# Bos taurus PSMD11, 26S proteasome non-ATPase regulatory subunit 11

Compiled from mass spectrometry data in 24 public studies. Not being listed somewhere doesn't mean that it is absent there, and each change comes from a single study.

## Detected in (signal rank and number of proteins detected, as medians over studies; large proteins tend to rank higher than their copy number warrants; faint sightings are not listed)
  8-12 cell embryo | no. 180 of 1600 (1 study)
  granulosa cells | no. 330 of 4100 (1 study)
  rumen epithelium | no. 290 of 3000 (1 study)
  anterior pituitary | no. 340 of 3800 (1 study)
  4-6 cell embryo | no. 230 of 1600 (1 study)
  arcuate nucleus | no. 460 of 4300 (1 study)
  embryo | no. 320 of 1700 (1 study)
  blastocyst | no. 360 of 2200 (2 studies, 210 to 520)
  kidney | no. 580 of 5200 (1 study)
  MDBK cells | no. 480 of 3100 (1 study)
  MDBK cells (Bos taurus with Caprine alphaherpesvirus 1) | no. 490 of 3100 (1 study)
  submandibular gland | no. 550 of 3100 (1 study)
  myoblasts | no. 750 of 4800 (1 study)
  testis | no. 840 of 4400 (1 study)
  corpus luteum | no. 550 of 1700 (1 study)
  endometrial epithelial cells | no. 580 of 1700 (1 study)
  skeletal muscle | no. 570 of 940 (1 study)
  cumulus cells | no. 860 of 2100 (1 study)
  milk somatic cells | no. 750 of 1500 (1 study)
  sperm | no. 930 of 1700 (3 studies, 750 to 1100)

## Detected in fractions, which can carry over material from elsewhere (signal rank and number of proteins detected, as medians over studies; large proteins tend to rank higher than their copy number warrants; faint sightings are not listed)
  seminal plasma, extracellular vesicles | no. 370 of 1800 (1 study)
  lens cortex, insoluble fraction | no. 370 of 1200 (1 study)
  uterine fluid, extracellular vesicles | no. 630 of 2100 (1 study)

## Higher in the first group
  small extracellular vesicles isolated by ultracentrifugation from foetal bovine serum | heat inactivation after EV depletion vs heat inactivation before EV depletion | 2x (n=3)

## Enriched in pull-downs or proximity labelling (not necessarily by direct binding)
  immunoprecipitates from bovine testis | MCP21 (anti-alpha2) pull-down vs OX8 control antibody pull-down | 5.9x (n=4)
  immunoprecipitates from bovine testis | anti-alpha4s pull-down vs OX8 control antibody pull-down | 4.1x (n=4)